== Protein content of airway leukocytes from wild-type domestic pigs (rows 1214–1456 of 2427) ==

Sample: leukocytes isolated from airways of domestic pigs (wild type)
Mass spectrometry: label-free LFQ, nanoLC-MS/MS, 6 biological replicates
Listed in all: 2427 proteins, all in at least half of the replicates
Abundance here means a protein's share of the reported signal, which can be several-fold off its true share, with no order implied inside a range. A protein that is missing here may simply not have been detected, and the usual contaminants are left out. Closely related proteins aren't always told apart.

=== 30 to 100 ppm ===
ABCE1 ATP-binding cassette sub-family E member 1 isoform X2 [XP_003129218.4]
ABI1 abl interactor 1 isoform X13 [XP_020920563.1]
ACADM Medium-chain specific acyl-CoA dehydrogenase, mitochondrial [P41367]
ACADS short-chain specific acyl-CoA dehydrogenase, mitochondrial isoform X1 [XP_005670765.1]
ACSL4 long-chain-fatty-acid--CoA ligase 4 isoform X2 [XP_020935200.1]
ADI1 1,2-dihydroxy-3-keto-5-methylthiopentene dioxygenase [NP_001230627.1]
ADK adenosine kinase isoform X1 [XP_003359288.1]
ADPRS poly(ADP-ribose) glycohydrolase ARH3 [XP_003127836.1]
AHCYL1 adenosylhomocysteinase 2 isoform X1 [XP_020944310.1]
AIMP2 aminoacyl tRNA synthase complex-interacting multifunctional protein 2 isoform 1 [NP_001231485.1]
ALAD delta-aminolevulinic acid dehydratase [XP_020923424.1]
ALDH4A1 delta-1-pyrroline-5-carboxylate dehydrogenase, mitochondrial [NP_001239142.1]
ANKFY1 rabankyrin-5 isoform X1 [XP_013836683.2]
ANPEP Aminopeptidase N [P15145]
AP2S1 AP-2 complex subunit sigma isoform 2 [NP_001231382.1]
AP3M1 AP-3 complex subunit mu-1 isoform X1 [XP_013838769.1]
APEH Acylamino-acid-releasing enzyme [P19205]
APRT adenine phosphoribosyltransferase isoform X4 [XP_003355772.1]
ARFGAP3 ADP-ribosylation factor GTPase-activating protein 3 isoform X1 [XP_003481574.1]
ARFIP1 arfaptin-1 isoform X3 [XP_020956028.1]
ARHGAP25 rho GTPase-activating protein 25 isoform X4 [XP_013851544.1]
ARL8B ADP-ribosylation factor-like protein 8B [NP_001239143.1]
ARMC10 armadillo repeat-containing protein 10 [NP_001231852.1]
ASPA Aspartoacylase [B1PK17]
ATP5MF ATP synthase F(0) complex subunit f, mitochondrial [Q95339]
ATP6V1G1 V-type proton ATPase subunit G 1 [NP_001177123.1]
BCAT2 branched-chain-amino-acid aminotransferase, mitochondrial isoform X6 [XP_013854064.1]
BIN1 myc box-dependent-interacting protein 1 isoform X15 [XP_020930128.1]
BRD4 bromodomain-containing protein 4 isoform X1 [XP_005652949.2]
BTF3 transcription factor BTF3 [NP_001231927.1]
CAPN8 calpain-8 isoform X2 [XP_020920136.1]
CASP3 Caspase-3 [Q95ND5]
CBX1 chromobox protein homolog 1 isoform X2 [XP_013835446.1]
CD14 monocyte differentiation antigen CD14 precursor [NP_001090914.2]
CD34 hematopoietic progenitor cell antigen CD34 isoform X1 [XP_005656817.1]
CDC5L cell division cycle 5-like protein [XP_001929632.1]
CDK3 cyclin-dependent kinase 3 isoform X3 [XP_003131249.1]
CDK5RAP3 CDK5 regulatory subunit-associated protein 3 [XP_020922750.1]
CHI3L1 Chitinase-3-like protein 1 [Q29411]
CLINT1 clathrin interactor 1 isoform X2 [XP_020932553.1]
CMAS N-acylneuraminate cytidylyltransferase [XP_003126481.1]
CNPY3 Protein canopy homolog 3 [A5GFQ5]
COL6A2 collagen alpha-2(VI) chain [XP_020938158.1]
COMMD9 COMM domain-containing protein 9 [XP_013845612.2]
COPS3 COP9 signalosome complex subunit 3 [NP_001231078.1]
COX7A2 cytochrome c oxidase subunit 7A2, mitochondrial [NP_001090953.1]
CRK adapter molecule crk [NP_001131108.1]
CRTAP cartilage-associated protein [XP_020927216.1]
CSDE1 cold shock domain-containing protein E1 isoform X4 [XP_020945664.1]
CSNK2B Casein kinase II subunit beta [P67872]
CSTF2T cleavage stimulation factor subunit 2 tau variant [XP_005671305.1]
CTNNB1 catenin beta-1 isoform X1 [XP_020924225.1]
CTSA lysosomal protective protein precursor [NP_001230558.1]
CYB5B cytochrome b5 type B [NP_001153064.1]
DCLK1 serine/threonine-protein kinase DCLK1 isoform X1 [XP_020920867.1]
DDT D-dopachrome decarboxylase [NP_001230486.1]
DDX23 probable ATP-dependent RNA helicase DDX23 [XP_020947246.1]
DKC1 H/ACA ribonucleoprotein complex subunit DKC1 [NP_001136140.1]
DNAJC8 dnaJ homolog subfamily C member 8 isoform X2 [XP_020951323.1]
DNM1L dynamin-1-like protein isoform X8 [XP_020947723.1]
DOK3 docking protein 3 [XP_020940051.1]
DSTN Destrin [P60982]
EIF1AX eukaryotic translation initiation factor 1A, X-chromosomal [NP_001230147.1]
EIF1B Eukaryotic translation initiation factor 1b [P61220]
EIF2S2 eukaryotic translation initiation factor 2 subunit 2 [XP_001929185.1]
EIF3M eukaryotic translation initiation factor 3 subunit M [XP_005661108.1]
EIF4G2 eukaryotic translation initiation factor 4 gamma 2, partial [XP_020938978.1]
EIF5B eukaryotic translation initiation factor 5B isoform X2 [XP_020942852.1]
EMD emerin isoform X2 [XP_020936417.1]
EPS15 epidermal growth factor receptor substrate 15 isoform X6 [XP_020952327.1]
FAM107B protein FAM107B isoform X3 [XP_020920504.1]
FAM114A1 protein NOXP20 [XP_003128969.2]
FAM120A constitutive coactivator of PPAR-gamma-like protein 1 isoform X2 [XP_020943837.1]
FBN1 Fibrillin-1 [Q9TV36]
FDPS farnesyl pyrophosphate synthase isoform X4 [XP_005663367.1]
FECH ferrochelatase, mitochondrial isoform X1 [XP_020921647.1]
FES tyrosine-protein kinase Fes/Fps isoform X2 [XP_001929390.1]
FGR tyrosine-protein kinase Fgr isoform X2 [XP_020951312.1]
FSTL1 follistatin-related protein 1 isoform X1 [XP_020925965.1]
FUBP3 far upstream element-binding protein 3 isoform X6 [XP_005660579.1]
GAA lysosomal alpha-glucosidase [XP_020922164.1]
GART trifunctional purine biosynthetic protein adenosine-3 [XP_020926604.1]
GCN1 eIF-2-alpha kinase activator GCN1 [XP_020928793.1]
GLA alpha-galactosidase A [NP_001171396.1]
GLUL Glutamine synthetase [P46410]
GLYR1 putative oxidoreductase GLYR1 isoform X1 [XP_003354668.3]
GMDS GDP-mannose 4,6 dehydratase isoform X1 [XP_020955407.1]
GMFB glia maturation factor beta isoform X1 [XP_020934411.1]
GNAI3 guanine nucleotide-binding protein G(k) subunit alpha isoform X1 [XP_005663643.1]
GNAQ Guanine nucleotide-binding protein G(q) subunit alpha [Q2PKF4]
GNB4 guanine nucleotide-binding protein subunit beta-4 [XP_020925519.1]
GNG10 guanine nucleotide-binding protein G(I)/G(S)/G(O) subunit gamma-10 isoform X2 [XP_020923153.1]
GNS N-acetylglucosamine-6-sulfatase [XP_020947606.1]
GSS glutathione synthetase [NP_001231554.1]
HARS1 histidine--tRNA ligase, cytoplasmic isoform X2 [XP_003124081.1]
HDAC2 histone deacetylase 2 [XP_001925353.2]
HINT2 histidine triad nucleotide-binding protein 2, mitochondrial isoform X2 [XP_005660263.1]
HSPA2 heat shock-related 70 kDa protein 2 [XP_003356782.2]
HUWE1 E3 ubiquitin-protein ligase HUWE1 isoform X11 [XP_013841614.1]
IDH3G isocitrate dehydrogenase [XP_003135546.1]
IGF2R cation-independent mannose-6-phosphate receptor precursor [NP_001231402.1]
IQGAP2 ras GTPase-activating-like protein IQGAP2 [XP_020940121.1]
IRF2BP2 interferon regulatory factor 2-binding protein 2 isoform X2 [XP_020929947.1]
ISOC1 isochorismatase domain-containing protein 1 [XP_003123949.1]
ITGAD integrin alpha-D [XP_020942046.1]
ITGAL integrin alpha-L precursor [NP_001038073.1]
ITPA inosine triphosphate pyrophosphatase isoform X2 [XP_013840613.1]
IVD isovaleryl-CoA dehydrogenase, mitochondrial [NP_001161107.1]
Jup Junction plakoglobin [Q8WNW3]
KRAS GTPase KRas isoform X2 [XP_005653209.1]
LAMC1 laminin subunit gamma-1 precursor [NP_001258644.1]
LAMP2 lysosome-associated membrane glycoprotein 2 isoform 1 precursor [NP_001231184.1]
LAMTOR3 ragulator complex protein LAMTOR3 isoform X1 [XP_020957385.1]
LAMTOR5 Ragulator complex protein LAMTOR5 [Q66X52]
LANCL1 lanC-like protein 1 isoform X2 [XP_020932070.1]
LCP2 lymphocyte cytosolic protein 2 isoform X2 [XP_020932743.1]
LGMN legumain [XP_005656508.1]
LIN7C protein lin-7 homolog C [XP_003122952.1]
LOC100156073 myeloid cell nuclear differentiation antigen-like protein [XP_020946472.1]
LOC100524873 cytochrome b-c1 complex subunit 6, mitochondrial isoform X2 [XP_013854888.1]
LOC100625088 182 kDa tankyrase-1-binding protein [XP_020937678.1]
LOC110260348 glutathione S-transferase Mu 1-like isoform X2 [XP_020945718.1]
LOC396781 IgG heavy chain precursor [NP_998993.1]
LONP1 lon protease homolog, mitochondrial [NP_001230149.1]
LRCH4 leucine-rich repeat and calponin homology domain-containing protein 4 isoform X4 [XP_020941890.1]
LUC7L3 luc7-like protein 3 isoform X6 [XP_020922850.1]
LYPLA2 acyl-protein thioesterase 2 [XP_003356251.2]
MAGOHB protein mago nashi homolog 2 isoform X1 [XP_013843825.1]
MAMDC4 14 kDa phosphohistidine phosphatase isoform X8 [XP_020936881.1]
MAPRE2 microtubule-associated protein RP/EB family member 2 isoform X3 [XP_020951924.1]
MMP8 neutrophil collagenase [XP_003129864.1]
MOB1A MOB kinase activator 1A [XP_020943022.1]
MRI1 methylthioribose-1-phosphate isomerase [XP_003123394.3]
NBEAL2 neurobeachin-like protein 2 isoform X23 [XP_020924354.1]
NDRG2 protein NDRG2 isoform X2 [XP_020954051.1]
NDUFA8 NADH dehydrogenase [ubiquinone] 1 alpha subcomplex subunit 8 [NP_001177126.1]
NDUFAB1 acyl carrier protein, mitochondrial isoform X1 [XP_005656819.2]
NDUFB10 NADH dehydrogenase [ubiquinone] 1 beta subcomplex subunit 10 [XP_020942457.1]
NFKB1 nuclear factor NF-kappa-B p105 subunit [NP_001041697.1]
NHLRC2 NHL repeat-containing protein 2 [NP_001230490.1]
NIPSNAP2 protein NipSnap homolog 2 [XP_020942022.1]
NOLC1 nucleolar and coiled-body phosphoprotein 1 isoform X1 [XP_005671465.1]
NUDT5 ADP-sugar pyrophosphatase isoform X1 [XP_020920649.1]
NUP155 nuclear pore complex protein Nup155 [XP_003133941.2]
NUP210 nuclear pore membrane glycoprotein 210 [XP_020925047.1]
NUP98 nuclear pore complex protein Nup98-Nup96 [XP_020918086.1]
OXCT1 Succinyl-CoA:3-ketoacid coenzyme A transferase 1, mitochondrial [Q29551]
PABPC4 polyadenylate-binding protein 4 isoform X11 [XP_013854647.1]
PABPN1 polyadenylate-binding protein 2 [NP_001230477.1]
PAICS multifunctional protein ADE2 [XP_020957034.1]
PDAP1 28 kDa heat- and acid-stable phosphoprotein [XP_005661932.1]
PDCD10 programmed cell death protein 10 isoform X1 [XP_020923939.1]
PFDN1 prefoldin subunit 1 [XP_005661793.1]
PFDN5 prefoldin subunit 5 [XP_005652622.1]
PLEK pleckstrin [XP_020943084.1]
PLEKHO2 pleckstrin homology domain-containing family O member 2 [XP_013848345.1]
PLOD1 procollagen-lysine,2-oxoglutarate 5-dioxygenase 1 [XP_003127625.1]
PMAP36 Antibacterial peptide PMAP-36 [P49931]
POR NADPH--cytochrome P450 reductase [P04175]
PPA2 inorganic pyrophosphatase 2, mitochondrial isoform X3 [XP_020957374.1]
PPP2R2A Serine/threonine-protein phosphatase 2A 55 kDa regulatory subunit B alpha isoform [Q29090]
PPP6C serine/threonine-protein phosphatase 6 catalytic subunit [NP_001231333.1]
PRAM1 PML-RARA-regulated adapter molecule 1 isoform X3 [XP_020939547.1]
PRKCB protein kinase C beta type isoform X1 [XP_020942118.1]
PRPF40A pre-mRNA-processing factor 40 homolog A isoform X10 [XP_020930213.1]
PRXL2A redox-regulatory protein FAM213A isoform X3 [XP_005671198.1]
PSMD8 26S proteasome non-ATPase regulatory subunit 8 [XP_005664641.1]
PSMD9 26S proteasome non-ATPase regulatory subunit 9 [XP_003132922.1]
PYCR3 pyrroline-5-carboxylate reductase 3 [XP_020946202.1]
RAB18 ras-related protein Rab-18 isoform X1 [XP_003357800.1]
RAB1A Ras-related protein Rab-1A [Q52NJ2]
RAB3D ras-related protein Rab-3D [XP_003123225.2]
RAB5B ras-related protein Rab-5B [XP_020947456.1]
RAB8A ras-related protein Rab-8A [NP_001230731.1]
RANBP3 ran-binding protein 3 isoform X13 [XP_020939676.1]
RANGAP1 ran GTPase-activating protein 1 [XP_020947120.1]
RCN2 reticulocalbin-2 isoform X1 [XP_005656339.1]
REEP5 receptor expression-enhancing protein 5 [XP_003480935.1]
RNASE6 Ribonuclease K3 [P81649]
RPL19 60S ribosomal protein L19 [XP_003131557.1]
RPL35 Large ribosomal subunit protein uL29 [Q29361]
RPL37A 60S ribosomal protein L37a isoform X1 [XP_020931904.1]
RPL38 60S ribosomal protein L38 [XP_020922347.1]
RPL7 60S ribosomal protein L7 [NP_001106688.1]
RPS23 Small ribosomal subunit protein uS12 [Q6SA96]
RPS6KA3 ribosomal protein S6 kinase alpha-3 isoform X1 [XP_020936002.1]
RRM1 ribonucleoside-diphosphate reductase large subunit [XP_020918083.1]
RSU1 ras suppressor protein 1 isoform X3 [XP_020920488.1]
S100A13 protein S100-A13 isoform X2 [XP_020945470.1]
SAMHD1 deoxynucleoside triphosphate triphosphohydrolase SAMHD1 isoform X1 [XP_020932880.1]
SART3 squamous cell carcinoma antigen recognized by T-cells 3 isoform X2 [XP_001926720.4]
SCAMP2 secretory carrier-associated membrane protein 2 [NP_001230421.1]
SCARB2 lysosome membrane protein 2 precursor [NP_001231084.1]
SCFD1 sec1 family domain-containing protein 1 isoform X4 [XP_020955562.1]
SDS L-serine dehydratase/L-threonine deaminase [XP_001928337.1]
SEC23IP SEC23-interacting protein [XP_020929123.1]
SEC61A1 protein transport protein Sec61 subunit alpha isoform X1 [XP_020923891.1]
SEPTIN5 septin-5 isoform X2 [XP_001929663.1]
SH3KBP1 SH3 domain-containing kinase-binding protein 1 isoform X8 [XP_020935916.1]
SKAP2 src kinase-associated phosphoprotein 2 isoform X2 [XP_020934492.1]
SKP1 S-phase kinase-associated protein 1 [XP_020940420.1]
SLC25A11 mitochondrial 2-oxoglutarate/malate carrier protein isoform X1 [XP_020923425.1]
SLC2A3 Solute carrier family 2, facilitated glucose transporter member 3 [O62787]
SLC34A2 sodium-dependent phosphate transport protein 2B isoform X1 [XP_005666619.2]
SMARCE1 SWI/SNF-related matrix-associated actin-dependent regulator of chromatin subfamily E member 1 isoform X2 [XP_020922675.1]
SNRPC U1 small nuclear ribonucleoprotein C [NP_001177132.1]
SNX12 sorting nexin-12 [XP_001928105.1]
SNX9 sorting nexin-9 isoform X2 [XP_003353219.1]
SON protein SON isoform X1 [XP_005657204.1]
SPCS2 signal peptidase complex subunit 2 [XP_003482611.2]
SRP72 signal recognition particle subunit SRP72 [XP_020956195.1]
SSR1 signal sequence receptor, alpha [NP_001172096.1]
STAT5B Signal transducer and activator of transcription 5B [Q9TUZ0]
STRN striatin isoform X2 [XP_003125288.1]
SUCLA2 succinate--CoA ligase [XP_020921244.1]
SVIL supervillin isoform X27 [XP_020920448.1]
TARS1 threonine--tRNA ligase, cytoplasmic [XP_020932303.1]
TCERG1 transcription elongation regulator 1 [XP_003354387.3]
TCN1 transcobalamin-1 isoform X2 [XP_020938637.1]
TCOF1 treacle protein [XP_020940681.1]
TECR very-long-chain enoyl-CoA reductase isoform X2 [XP_020939350.1]
TIAL1 nucleolysin TIAR isoform X5 [XP_013839259.1]
TIMM13 mitochondrial import inner membrane translocase subunit Tim13 [XP_003354038.1]
TMEM263 transmembrane protein 263 [XP_020947226.1]
TOM1 target of Myb protein 1 isoform X3 [XP_020937147.1]
TOMM70 mitochondrial import receptor subunit TOM70 [XP_020926968.1]
TPP2 tripeptidyl-peptidase 2 isoform X7 [XP_020921548.1]
TRIM25 E3 ubiquitin/ISG15 ligase TRIM25 [XP_005657028.3]
TRIOBP TRIO and F-actin-binding protein isoform X2 [XP_013852980.1]
TXNDC12 thioredoxin domain-containing protein 12 [XP_020952320.1]
TXNRD1 thioredoxin reductase 1, cytoplasmic [NP_999319.2]
U2SURP U2 snRNP-associated SURP motif-containing protein isoform X5 [XP_020925241.1]
UAP1 UDP-N-acetylhexosamine pyrophosphorylase isoform X2 [XP_005663209.1]
UBTF nucleolar transcription factor 1 isoform X3 [XP_020922537.1]
UCHL1 Ubiquitin carboxyl-terminal hydrolase isozyme L1 [Q6SEG5]
UFM1 ubiquitin-fold modifier 1 isoform X2 [XP_020920924.1]
UPP1 uridine phosphorylase 1 [XP_020934449.1]
USP14 ubiquitin carboxyl-terminal hydrolase 14 isoform X2 [XP_020951820.1]
VAMP8 vesicle-associated membrane protein 8 [XP_003354791.1]
VDAC3 Non-selective voltage-gated ion channel VDAC3 [Q29380]
WASF2 wiskott-Aldrich syndrome protein family member 2 isoform X1 [XP_020948971.1]
YBX3 Y-box-binding protein 3 isoform X2 [XP_003355623.1]
ZNF207 BUB3-interacting and GLEBS motif-containing protein ZNF207 isoform X7 [XP_005657041.1]